**Homo sapiens Carbonic anhydrase 14 (CA14)**

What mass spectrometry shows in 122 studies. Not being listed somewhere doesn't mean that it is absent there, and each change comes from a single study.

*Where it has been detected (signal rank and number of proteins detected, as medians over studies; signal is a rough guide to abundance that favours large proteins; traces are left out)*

* lens	#160 of 880 (2 studies, 88 to 230)
* retina	#690 of 4100 (2 studies, 530 to 850)
* entorhinal cortex	#970 of 4800 (1 study)
* aqueous humor	#520 of 1100 (3 studies, 360 to 670)
* iPSC-derived midbrain progenitor cells	#1500 of 6700 (1 study)
* UPMD2 cells	#1100 of 3200 (1 study)
* CHLA-266 cells	#1100 of 2700 (1 study)
* cerebral cortex	#1800 of 6100 (2 studies, 1100 to 2500)
* hESC-derived organoids	#2000 of 7200 (1 study)
* patient-derived glioblastoma cells	#1500 of 4100 (1 study)
* diffuse intrinsic pontine glioma cells	#1600 of 4100 (1 study)
* cortical organoids	#1900 of 4800 (3 studies, 1700 to 2700)
* UPMM3 cells	#1600 of 3200 (1 study)
* brainstem	#1800 of 4000 (1 study)
* substantia nigra	#2000 of 5000 (2 studies, 1400 to 2600)
* pancreatic cancer cells	#1800 of 4000 (1 study)
* white matter	#1800 of 3600 (3 studies, 950 to 2900)
* liver	#2100 of 4900 (12 studies, middle half 2000 to 2500)
* embryonic stem cells	#2700 of 8100 (4 studies, 2100 to 5500)
* iPSC-derived cardiomyocytes	#3200 of 11000 (1 study)
* MNT-1 cells	#2400 of 5800 (2 studies, 1600 to 3100)
* skeletal muscle	#1800 of 3200 (2 studies, 1400 to 2200)
* brain	#2200 of 4900 (2 studies, 1400 to 3100)
* OMM2.5 cells	#1900 of 3400 (1 study)
* midbrain organoids	#2600 of 6300 (1 study)
* iPSC-derived cardiac cells	#2700 of 6800 (1 study)
* hepatocytes	#2300 of 4800 (4 studies, 1300 to 3100)
* anterior lens capsule	#2500 of 5500 (1 study)
* A2780 cells	#3000 of 7600 (2 studies, 2800 to 3200)
* SK-MEL-2 cells	#3100 of 8000 (1 study)
* induced pluripotent stem cells	#3100 of 7900 (11 studies, middle half 2700 to 4400)
* MEL202 R625G-DEG cells	#3100 of 7900 (1 study)
* neural stem cells	#3200 of 8400 (2 studies)
* muscle-tendon tissue	#1900 of 3000 (1 study)
* melanoma	#3000 of 7300 (1 study)
* cerebral organoids	#2900 of 6800 (5 studies, 2700 to 3600)
* UPMM2 cells	#2000 of 3000 (1 study)
* primary hepatocytes	#2700 of 5400 (2 studies, 2100 to 3200)
* 92-1 cells	#2000 of 2900 (1 study)
* hippocampus	#2700 of 5300 (1 study)
* cerebellum	#2300 of 3700 (1 study)
* NT2-D1 cells	#2700 of 4800 (1 study)
* glioblastoma cells	#2300 of 3600 (1 study)
* prefrontal cortex	#3700 of 8500 (1 study)
* NB1 cells	#3600 of 8300 (2 studies, 3200 to 4100)
* soleus muscle	#2500 of 3600 (1 study)
* temporal cortex	#2900 of 4800 (2 studies, 2300 to 3400)
* pluripotent stem cell-derived neurons	#2700 of 4100 (1 study)
* iPSC-derived astrocytes	#3200 of 5200 (1 study)
* stem cell-derived cerebral organoids	#3300 of 5600 (1 study)
* frontal cortex	#3300 of 5500 (2 studies, 2100 to 4400)
* brain organoids (Homo sapiens with Oropouche virus)	#3200 of 5200 (1 study)
* retinal pigment epithelium	#3800 of 7100 (1 study)
* neural progenitor cells	#4200 of 7500 (2 studies, 3500 to 4900)
* CA1 region of hippocampus	#3700 of 5300 (1 study)
* iPSC-derived retinal pigment epithelium	#4500 of 7600 (1 study)
* medulloblastoma	#4500 of 7700 (2 studies, 3800 to 5300)
* blastocyst	#4000 of 5800 (1 study)
* HEK293 cells	#5000 of 7700 (1 study)
* embryoid bodies	#5700 of 9500 (1 study)
* iPSC-derived neural cells	#5300 of 8300 (1 study)
* medulloblastoma tumor	#5400 of 8300 (1 study)
* iPSC-derived dopaminergic neurons	#5600 of 8800 (1 study)
* HT-1080 cells	#5500 of 8200 (1 study)
* HepG2 cells	#5900 of 8900 (2 studies, 5300 to 6400)

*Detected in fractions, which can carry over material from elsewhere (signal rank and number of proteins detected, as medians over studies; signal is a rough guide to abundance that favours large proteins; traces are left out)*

* lens, urea-insoluble fraction	#34 of 400 (1 study)
* retina, RIPA buffer extract	#130 of 4600 (1 study)
* metastatic melanoma tissue, extracellular vesicles	#570 of 6000 (1 study)
* retinal pigment epithelium, mitochondria-enriched fraction	#710 of 4100 (1 study)
* brain white matter, myelin	#780 of 4600 (1 study)
* retina, lysis buffer extract	#880 of 4400 (1 study)

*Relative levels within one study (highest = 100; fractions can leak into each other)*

* soft tissue cancer cell lines 100, autonomic ganglia cancer cell lines 18, pleura cancer cell lines 5
* SK-MEL-3 cells 100, SK-MEL-1 cells 38, RPMI-7951 cells 18, SH-4 cells 16, down to G-361 cells 5
* SK-MEL-2 cells 100

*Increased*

* embryoid bodies vs iPSCs, in embryoid bodies differentiated from human hi12 iPSCs vs human hi12 induced pluripotent stem cells: 1.7x (n=3)
* embryoid body differentiation vs undifferentiated stem cells, in embryoid bodies differentiated from human H9 embryonic stem cells vs human H9 embryonic stem cells: 1.4x (n=3)
* iPSC 201B7 vs parental dermal fibroblasts, in human induced pluripotent stem cells 201B7 vs human dermal fibroblasts HDF1388 in culture: quantified only in iPSC (n=3)
* ALKAL2 with lorlatinib vs ALKAL2 alone, 24 h, in human NB1 neuroblastoma cells: 1.8x (n=2)
* day 3 vs day 0 of neuronal induction, 2D culture, in human ReNcell neural stem cells differentiated into neurons: 3.5x (n=2)
* day 8 vs day 0 of neuronal induction, 2D culture, in human ReNcell neural stem cells differentiated into neurons: 4.2x (n=2)
* day 18 vs day 0 of neuronal induction, 2D culture, in human ReNcell neural stem cells differentiated into neurons: 2.5x (n=2)
* day 3 vs day 0 of neuronal induction, 3D culture, in human ReNcell neural stem cells differentiated into neurons: 2.7x (n=2); this study has 2 more such comparisons
* CDS2 knockout vs control sgRNA, in human SK-MEL-2 melanoma cells: 2.8x (n=4)

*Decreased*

* term vs second trimester gestation, in extracellular vesicles isolated from human amniotic fluid: quantified only in Second trimester (n=6)
* non-peripartum cardiomyopathy vs healthy donors, in left ventricular myocardium of adult women: 1.8x (n=4)
* induced hepatocytes vs iPSCs, both control, in induced hepatocytes differentiated from human iPSCs in culture vs human induced pluripotent stem cells: 3.2x (n=5)
* Ngn2-induced neurons (18 days) vs hiPSCs, in human hiPSC-derived Ngn2-induced neurons vs human hiPSCs: 1.9x (n=2)
* day 1 vs day 0 of neuronal differentiation, in H9 human embryonic stem cells differentiating into induced neurons by NGN2 induction: 2.2x (n=2)
* day 2 vs day 0 of neuronal differentiation, in H9 human embryonic stem cells differentiating into induced neurons by NGN2 induction: 3.3x (n=2)
* day 4 vs day 0 of neuronal differentiation, in H9 human embryonic stem cells differentiating into induced neurons by NGN2 induction: 3.4x (n=2)
* day 6 vs day 0 of neuronal differentiation, in H9 human embryonic stem cells differentiating into induced neurons by NGN2 induction: 3.3x (n=2); this study has 3 more such comparisons
* day 7 of neuronal induction vs undifferentiated iPSCs, in human iPSC-derived cells carrying doxycycline-inducible NGN2, cultured feeder-free: 2.5x (n=3)
* day 14 of neuronal induction vs undifferentiated iPSCs, in human iPSC-derived cells carrying doxycycline-inducible NGN2, cultured feeder-free: 1.7x (n=3)
* TNFα and IL-1β stimulation (14 days) vs unstimulated, in small extracellular vesicles from the supernatant of human iPSC-derived astrocytes: 2x (n=5)
* day 60 vs day 5 of maturation, cTnC D65A mutant, in human iPSC-derived cardiomyocytes: 4.8x (n=3)
* iPSC-derived endothelial cells (day 21) vs undifferentiated iPSCs, in human iPSC-derived endothelial cells vs human induced pluripotent stem cells: quantified only in iPSC (n=3)
* day 3 of neuronal differentiation vs undifferentiated iPSCs, in human KOLF2.1J iPSCs differentiated into neurons in culture: 2.7x (n=5)
* day 7 of neuronal differentiation vs undifferentiated iPSCs, in human KOLF2.1J iPSCs differentiated into neurons in culture: 3.3x (n=5)
* day 10 of neuronal differentiation vs undifferentiated iPSCs, in human KOLF2.1J iPSCs differentiated into neurons in culture: 6.4x (n=5)
* day 14 of neuronal differentiation vs undifferentiated iPSCs, in human KOLF2.1J iPSCs differentiated into neurons in culture: 25x (n=5); this study has 2 more such comparisons
* day 4 of differentiation vs day 0 iPSCs, in human Ff-I01 iPSCs differentiated into hepatocyte-like cells in 2D culture: 2.7x (n=2)
* day 7 of differentiation vs day 0 iPSCs, in human Ff-I01 iPSCs differentiated into hepatocyte-like cells in 2D culture: 4.2x (n=3)
* day 9 of differentiation vs day 0 iPSCs, in human Ff-I01 iPSCs differentiated into hepatocyte-like cells in 2D culture: 2.3x (n=3)
* day 11 of differentiation vs day 0 iPSCs, in human Ff-I01 iPSCs differentiated into hepatocyte-like cells in 2D culture: 2.4x (n=3); this study has 3 more such comparisons
* hepatocellular carcinoma tumor vs adjacent non-tumor tissue, in liver tissue from patients with hepatocellular carcinoma: 3.1x (n=124)
* lymphocyte-rich hepatocellular carcinoma vs adjacent normal tissue, in formalin-fixed paraffin-embedded liver tissue from patients with hepatocellular carcinoma: 2.8x (n=13)
* 12 h after enzymatic dissociation vs undissociated monolayer, in human induced pluripotent stem cell-derived retinal pigment epithelium monolayers: 1.6x (n=3)
* 48 h after enzymatic dissociation vs undissociated monolayer, in human induced pluripotent stem cell-derived retinal pigment epithelium monolayers: 2.2x (n=3)
* recipients 4 weeks after transplantation vs donors before transplantation, in urine of people in living kidney transplantation: 2.2x (n=23)
* MS chronic inactive lesion vs control white matter, in laser-microdissected formalin-fixed post-mortem human brain tissue: quantified only in control white matter (n=3)

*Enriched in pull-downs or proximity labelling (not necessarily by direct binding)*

* surface-biotinylated capture vs control capture, hypoxia, in streptavidin pull-downs from patient-derived glioblastoma culture U3017MG: quantified only in Surface hypoxia (n=3)

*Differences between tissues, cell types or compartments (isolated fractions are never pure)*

* density fraction 4 (endo-lysosomal-enriched EVs) vs fraction 1 (plasma membrane-enriched EVs), in extracellular vesicles isolated by density gradient from postmortem brain tissue of individuals with Alzheimer's disease: 2x lower (n=8)
* density fraction 8 vs fraction 1, in extracellular vesicles isolated by density gradient from postmortem brain tissue of individuals with Alzheimer's disease: 3.9x lower (n=5)
* isolated cerebral vessels vs bulk cortical tissue, in cortical brain tissue of healthy adult humans: 10x lower (n=4)
* hepatic stellate cells vs hepatocytes, in Homo sapiens: quantified only in Hepatocytes (n=3)
* hiPS cells vs HEK293 cells, both carrying inducible KRAB-dCas9, in Homo sapiens: 7.4x higher (n=3)
* liver sinusoidal endothelial cells vs hepatocytes, in Homo sapiens: quantified only in Hepatocytes (n=3)

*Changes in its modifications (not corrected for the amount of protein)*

* S325 phosphorylation (Q9ULX7): 4 days vs 0 min of differentiation, in human pluripotent stem cells differentiating into cerebral organoids: 1.5x higher (n=4)
* S325 phosphorylation (Q9ULX7): 8 days vs 0 min of differentiation, in human pluripotent stem cells differentiating into cerebral organoids: 1.4x higher (n=4)